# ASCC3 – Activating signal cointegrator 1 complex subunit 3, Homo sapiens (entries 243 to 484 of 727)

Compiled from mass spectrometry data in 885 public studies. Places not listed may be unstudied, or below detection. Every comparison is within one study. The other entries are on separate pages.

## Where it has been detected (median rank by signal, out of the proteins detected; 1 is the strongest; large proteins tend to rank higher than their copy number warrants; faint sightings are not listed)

pancreatic tumor: #2100 of 8200 (2 studies, 1700 to 2500)
PNT1A cells: #1700 of 5300 (1 study)
MKL-1 cells (Homo sapiens with Merkel cell polyomavirus): #1500 of 3900 (1 study)
MV4-11 cells: #1900 of 6700 (5 studies, 1500 to 3700)
monocyte-derived mature dendritic cells (Homo sapiens with Human alphaherpesvirus 1): #1500 of 3900 (1 study)
synovial fibroblasts: #1800 of 6000 (1 study)
DKFZ-BT66 cells: #1800 of 5700 (1 study)
RPE1 cells: #1700 of 5100 (2 studies, 1000 to 2400)
PeTa cells: #1500 of 3700 (1 study)
HCT116 cells: #1900 of 5900 (26 studies, middle half 1100 to 2300)
A549 cells: #2000 of 6500 (23 studies, middle half 1400 to 2700)
limbal epithelial stem cells: #1600 of 4100 (1 study)
iPSC-derived midbrain progenitor cells: #2000 of 6700 (1 study)
breast tumor: #1700 of 4900 (3 studies, 1200 to 2300)
intestinal epithelial cell monolayers: #1800 of 5500 (1 study)
endothelial colony forming cells: #2300 of 8300 (1 study)
A549 cells (Homo sapiens with Human adenovirus C serotype 5): #1900 of 5600 (1 study)
SW480 and SW620 cells: #1500 of 3700 (1 study)
pluripotent stem cells: #1900 of 5600 (1 study)
SW1463 cells: #2300 of 8600 (1 study)
myoblasts (Homo sapiens with Zika virus): #1400 of 3300 (1 study)
EGI-1 cells: #1900 of 5800 (1 study)
keratinocytes: #1600 of 4200 (4 studies, 1200 to 2100)
dermal fibroblasts: #1900 of 5700 (8 studies, middle half 1500 to 2700)
A375 cells: #2000 of 6000 (10 studies, middle half 990 to 3000)
SW1710 cells: #1300 of 2500 (1 study)
neural stem cells: #2400 of 8400 (2 studies, 1500 to 3200)
A549-ACE2 cells: #1900 of 5700 (3 studies, 820 to 3600)
VM-Cub-1 cells: #1300 of 2400 (1 study)
A549 cells (Homo sapiens with Severe acute respiratory syndrome coronavirus 2): #2000 of 6000 (2 studies, 1600 to 2400)
MEG-01 cells: #2200 of 7300 (2 studies, 2000 to 2400)
bronchial epithelial cells: #1800 of 4600 (2 studies, 1000 to 2500)
midbrain organoids: #2100 of 6300 (1 study)
MDA-MB-231 cells: #2000 of 5600 (25 studies, middle half 1500 to 2700)
SEM cells: #2400 of 8100 (1 study)
T-REx-293 cells: #2200 of 7100 (2 studies, 1800 to 2600)
neural progenitor cells: #2300 of 7500 (2 studies, 2000 to 2500)
A549-ACE2 cells (Homo sapiens with Severe acute respiratory syndrome coronavirus 2): #2000 of 5700 (3 studies, 840 to 3400)
SK-BR-3 cells: #2000 of 5600 (3 studies, 370 to 3200)
H4 cells: #1900 of 5100 (1 study)
Calu-3 cells (Homo sapiens with Severe acute respiratory syndrome coronavirus 2): #2300 of 7400 (3 studies, 490 to 3700)
U251 cells: #2200 of 6600 (2 studies, 1500 to 2800)
HUVEC-CS cells: #2000 of 5900 (1 study)
lymphoma cell lines: #2500 of 9100 (1 study)
CD34+ hematopoietic stem/progenitor cells: #2200 of 7000 (1 study)
peripheral blood mononuclear cells: #2100 of 6100 (4 studies, 850 to 4600)
HPAF-II cells: #1900 of 4900 (1 study)
melanoma: #2300 of 7400 (2 studies, 2100 to 2500)
trophectoderm stem cells: #1500 of 3000 (1 study)
craniopharyngioma: #1600 of 3600 (1 study)
transplanted colon organoids: #1900 of 4700 (1 study)
SK-N-BE(2) cells (Homo sapiens with Human alphaherpesvirus 3): #2000 of 5600 (1 study)
iPSC-derived endothelial cells: #2200 of 6700 (1 study)
HAP1 cells: #2300 of 7100 (11 studies, middle half 1100 to 3000)
sperm: #2200 of 6800 (2 studies, 1000 to 3500)
myoblasts: #1600 of 3400 (1 study)
colon goblet cells: #2200 of 6800 (1 study)
astrocytes: #1900 of 4800 (2 studies, 1600 to 2200)
iPSC-derived retinal pigment epithelium: #2400 of 7600 (1 study)
C-28/I2 cells: #1700 of 3800 (1 study)
H9 embryonic stem cells: #1900 of 4600 (1 study)
MD55A3 cells: #2400 of 7700 (1 study)
HEK293T cells: #2100 of 5700 (35 studies, middle half 1500 to 2600)
HEK293A cells: #1800 of 4400 (1 study)
K562 cells: #2200 of 6500 (18 studies, middle half 1200 to 3200)
astrocytes (Homo sapiens with Severe acute respiratory syndrome coronavirus 2): #2100 of 5600 (1 study)
THP-1 cells (Homo sapiens with Semliki Forest virus): #1900 of 4900 (1 study)
KMS-34 cells: #1900 of 4700 (1 study)
Merkel cell carcinoma xenograft tumor (Homo sapiens with Mus musculus): #2900 of 11000 (1 study)
EA.hy926 cells: #2500 of 7900 (2 studies, 2200 to 2700)
Huh7 cells (Homo sapiens with Severe acute respiratory syndrome coronavirus 2): #2200 of 5900 (2 studies, 1800 to 2500)
A431 cells: #2500 of 8000 (2 studies, 2100 to 2900)
mature monocyte-derived dendritic cells (Homo sapiens with human herpesvirus 1): #1700 of 3800 (1 study)
testis: #2100 of 5700 (1 study)
granulosa cells: #2000 of 5200 (2 studies, 1600 to 2400)
SeAx cells: #1700 of 3500 (1 study)
P12-ICHIKAWA cells: #1600 of 3300 (1 study)
KM12C cells: #2300 of 6800 (1 study)
pancreatic cancer cells: #2400 of 7000 (2 studies, 1900 to 2900)
PC-3 and PC-3M cells: #1500 of 2600 (1 study)
hepatocytes: #1900 of 4600 (4 studies, 1700 to 2600)
PC-3 cells: #2300 of 6400 (9 studies, middle half 1700 to 3500)
QH cells: #1700 of 3500 (1 study)
glioblastoma cells: #2500 of 7200 (3 studies, 680 to 3300)
MOLM-13 cells: #2200 of 5800 (3 studies, 1400 to 2800)
Burkitt lymphoma tumor: #2000 of 4900 (1 study)
U2OS cells: #2400 of 6700 (12 studies, middle half 1400 to 3300)
gastric cancer cell lines: #2500 of 7500 (1 study)
MAST109 cells: #2700 of 8700 (1 study)
pancreatic islets: #2200 of 5800 (2 studies, 1400 to 3000)
skin: #2000 of 4700 (5 studies, 1700 to 3500)
colorectal tumor: #2600 of 8000 (2 studies, 1900 to 3400)
HepG2 cells: #2400 of 6700 (17 studies, middle half 1700 to 2900)
left ventricle: #2400 of 6700 (2 studies, 960 to 3900)
NCI-H2030 cells: #2200 of 5600 (2 studies, 2100 to 2300)
DU145 cells: #2300 of 6200 (2 studies, 2000 to 2700)
NCI-H1975 cells: #2600 of 7900 (1 study)
monocyte-derived mature dendritic cells: #1900 of 3900 (1 study)
memory T cells: #2200 of 5500 (1 study)
astrocytes (Homo sapiens with Human immunodeficiency virus 1 with Severe acute respiratory syndrome coronavirus 2): #2200 of 5600 (1 study)
SK-N-SH cells (Homo sapiens with Severe acute respiratory syndrome coronavirus 2): #2000 of 4600 (1 study)
head and neck squamous cell carcinoma tumor: #2900 of 9200 (1 study)
THP-1 cells: #2300 of 5900 (12 studies, middle half 1600 to 2700)
A2780 cells: #2600 of 7300 (3 studies, 2300 to 3300)
KM12SM cells: #2500 of 6700 (1 study)
retinal pigment epithelium: #2600 of 7100 (1 study)
LM3 cells: #2200 of 5300 (1 study)
prostate tumor orthograft (Homo sapiens with Mus musculus): #1700 of 3100 (1 study)
LUHMES cells: #2100 of 4700 (2 studies, 1600 to 2600)
KGN cells: #2000 of 4100 (1 study)
BeWo b30 cells: #1800 of 3400 (1 study)
LNCaP cells: #2400 of 6300 (5 studies, 690 to 3100)
AGS cells: #2200 of 5300 (3 studies, 2000 to 3200)
T-ALL cells: #2700 of 7500 (1 study)
RMG-1 cells: #1500 of 2500 (1 study)
MFM223 and MDA-MB-231 cells: #2600 of 6900 (1 study)
hCMEC/D3 cells: #2300 of 5500 (2 studies, 1100 to 3500)
Ishikawa cells: #2300 of 5400 (2 studies, 1800 to 2700)
H1792 cells: #1700 of 2900 (1 study)
MM.1S cells: #2400 of 5900 (7 studies, 270 to 2800)
LX-2 cells: #2700 of 7300 (2 studies, 1800 to 3500)
SNU-387 cells: #2500 of 6300 (2 studies, 1100 to 3800)
peripheral blood leukemia cells: #2300 of 5600 (3 studies, 2300 to 2400)
Mast97 cells: #2900 of 8700 (1 study)
induced hepatocytes: #2400 of 5900 (1 study)
Jurkat cells: #2600 of 6800 (11 studies, middle half 2200 to 3500)
skin fibroblasts: #2100 of 4400 (7 studies, 710 to 3600)
SK-OV-3 cells: #2200 of 4800 (3 studies, 1600 to 2700)
pancreas: #2500 of 6300 (2 studies, 2300 to 2700)
pancreatic neuroendocrine neoplasm: #2600 of 7000 (1 study)
dental pulp stem cells: #2100 of 4400 (1 study)
SW620 cells: #2600 of 6700 (4 studies, 2400 to 2600)
OE33 cells: #2100 of 4600 (2 studies, 1900 to 2400)
Kasumi-1 cells: #2200 of 5000 (2 studies, 1600 to 2900)
patient-derived glioblastoma cells: #2000 of 4100 (1 study)
MUTZ-3 cells: #2100 of 4200 (1 study)
adipose-derived stem cells: #1800 of 3100 (1 study)
vertebra bone marrow: #2400 of 5400 (1 study)
HFF-1 cells: #2200 of 4700 (4 studies, 1300 to 2700)
H1299 cells: #2800 of 7300 (3 studies, 2100 to 2800)
HD-MB03 cells: #2100 of 4300 (2 studies, 800 to 3500)
BLM cells: #2800 of 7700 (1 study)
SH-SY5Y cells: #2800 of 7500 (12 studies, middle half 1800 to 3300)
ES-2 cells: #2300 of 4800 (1 study)
cardiac organoids: #2400 of 5200 (2 studies, 2300 to 2400)
MOLT-16 cells: #1900 of 3400 (1 study)
podocytes: #1800 of 2900 (1 study)
KCNR cells: #3100 of 8700 (1 study)
colon mucosa: #2300 of 4900 (1 study)
Caki-1 cells: #1900 of 3400 (1 study)
iPSC-derived cardiomyocytes: #2700 of 6500 (3 studies, 2700 to 3400)
DLD-1 cells: #2700 of 6600 (5 studies, 1500 to 4500)
naive T cells: #2500 of 5400 (1 study)
Huh7 cells: #2900 of 7500 (8 studies, middle half 1700 to 3400)
VCaP cells: #2700 of 6300 (2 studies, 1900 to 3400)
AsPC-1 cells: #2700 of 6700 (1 study)
SK-N-BE(2) cells: #2700 of 6600 (2 studies, 2100 to 3300)
liver: #2400 of 4800 (12 studies, middle half 1900 to 3100)
HK-2 cells (Homo sapiens with Severe acute respiratory syndrome coronavirus 2): #2200 of 4300 (1 study)
MO3.13 cells: #1900 of 3200 (1 study)
T cells: #2400 of 4800 (4 studies, 1900 to 2400)
THP-1 macrophages: #2500 of 5500 (7 studies, 240 to 3500)
intestine: #1700 of 2600 (1 study)
imBMEP-A cells: #2000 of 3500 (1 study)
macrophages: #2100 of 3600 (2 studies, 2000 to 2100)
JHOC-5 cells: #2800 of 6900 (2 studies, 2100 to 3500)
OCI-AML3 cells: #2300 of 4300 (3 studies, 1400 to 2400)
HEK293T cells (Homo sapiens with Severe acute respiratory syndrome coronavirus 2): #2500 of 5200 (1 study)
WI-38 cells: #1700 of 2500 (1 study)
OECM-1 cells: #2800 of 6700 (1 study)
colon cancer cells: #2700 of 6100 (1 study)
BT-474 cells: #2700 of 5800 (4 studies, 240 to 3300)
low-grade serous ovarian carcinoma cell lines: #2600 of 5500 (1 study)
peripheral blood AML blasts: #2600 of 5500 (1 study)
skin organoid epidermis: #2900 of 7100 (1 study)
LS174T cells: #2700 of 6000 (1 study)
exocrine pancreas parenchyma: #2700 of 5900 (1 study)
Patu-T cells: #1900 of 2800 (1 study)
HLE-B3 cells: #2400 of 4600 (1 study)
skull: #2300 of 4200 (2 studies, 1700 to 2900)
AC16 cells (Homo sapiens with Severe acute respiratory syndrome coronavirus 2): #2400 of 4400 (1 study)
H460 cells: #2900 of 6500 (1 study)
hESC-derived organoids: #3000 of 7200 (1 study)
gingival fibroblasts (Homo sapiens with Human alphaherpesvirus 1): #2600 of 5200 (1 study)
HepAD38 cells: #2400 of 4400 (1 study)
coronary artery endothelial cells: #2500 of 4800 (1 study)
Calu-3 cells: #3100 of 7400 (2 studies, 2600 to 3700)
Panc 10.05 cells: #2700 of 5500 (1 study)
iPSC-derived astrocytes: #3000 of 6800 (4 studies, 2000 to 3500)
pancreatic stroma: #2700 of 5300 (1 study)
adrenal gland: #3000 of 6900 (2 studies, 3000 to 3100)
pancreatic duct-like organoids: #2600 of 5000 (2 studies, 2500 to 2600)
iPSC-derived neurons: #3000 of 6900 (5 studies, 2000 to 3500)
ACHN cells: #2100 of 3400 (1 study)
cerebral cortex: #2700 of 5500 (1 study)
QBI-293 cells: #3100 of 7000 (1 study)
prostate cancer cells: #3600 of 9600 (1 study)
lung: #3100 of 7300 (4 studies, 1500 to 3800)
luminal progenitor cells: #2800 of 5800 (1 study)
RD cells: #3300 of 7700 (2 studies, 3200 to 3300)
neuroepithelial stem cells: #2100 of 3200 (1 study)
epidermis of skin equivalent: #2200 of 3700 (1 study)
ALL-SIL cells: #2100 of 3300 (1 study)
cerebral organoids: #3100 of 6800 (5 studies, 2100 to 4500)
peripheral blood leukocytes: #2400 of 4100 (1 study)
bile duct: #2500 of 4600 (1 study)
CD4+ T cells: #3300 of 7700 (2 studies, 3000 to 3500)
NCI-H660 cells: #3600 of 9500 (1 study)
HMy2.C1R cells: #3300 of 7700 (1 study)
CD4+CCR6+ T cells: #2600 of 5000 (1 study)
IGROV1 cells: #2700 of 5200 (1 study)
Ramos cells: #2800 of 5500 (4 studies, 1500 to 3100)
HSB-2 cells: #2200 of 3300 (1 study)
liver metastasis: #3100 of 7000 (1 study)
MDA-MB-415 cells: #2400 of 4000 (1 study)
neuroblastoma cells: #2300 of 3800 (1 study)
exocrine pancreas: #3100 of 6700 (1 study)
cultured adipocytes: #2900 of 6000 (1 study)
cartilage chondrocytes: #2100 of 3100 (1 study)
diffuse intrinsic pontine glioma cells: #2400 of 4100 (1 study)
LPS141 cells: #3100 of 6600 (1 study)
Panc-1 cells: #3100 of 6600 (5 studies, 1300 to 3900)
colorectal adenoma: #2800 of 5200 (2 studies, 2200 to 3300)
HSMM-C3 cells: #2500 of 4100 (1 study)
UPMD2 cells: #2200 of 3200 (1 study)
OVCAR-3 cells: #3600 of 8700 (2 studies, 2900 to 4300)
articular chondrocytes: #3300 of 7200 (1 study)
intermediate monocytes: #2500 of 4100 (1 study)
CCRF-CEM cells: #2400 of 3600 (1 study)
NIH:OVCAR-3 cells: #2700 of 4900 (1 study)
nasal mucosa: #2500 of 4000 (1 study)
iPSC-derived cardioids: #2600 of 4600 (1 study)
SW48 cells: #2300 of 3400 (1 study)
breast: #3200 of 6600 (2 studies)
MNT-1 cells: #3000 of 5800 (2 studies, 2200 to 3800)
SW480 cells: #3400 of 7400 (6 studies, 2300 to 4300)
BE(2)-C cells: #3400 of 7400 (1 study)
IMR-90 cells: #3400 of 7500 (1 study)
22Rv1 cells: #3100 of 6000 (5 studies, 1700 to 3700)
BT40 cells: #2700 of 4600 (1 study)
iPSC-derived cardiomyocyte differentiation culture: #2700 of 4400 (1 study)
Huh1 cells: #3100 of 5900 (2 studies, 2100 to 4100)